Title: Toxoplasma gondii TGGT1_290040 putative macrophage migration inhibitory factor

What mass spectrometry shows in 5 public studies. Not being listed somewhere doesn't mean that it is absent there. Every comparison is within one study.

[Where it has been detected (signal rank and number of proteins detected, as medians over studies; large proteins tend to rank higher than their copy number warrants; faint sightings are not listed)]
• cultured cells: #280 of 2600 (1 study)
• tachyzoites: #610 of 4400 (3 studies, 290 to 1100)

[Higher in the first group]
• Toxoplasma gondii infection vs uninfected [cultured human cells]: quantified only in infected (n=6)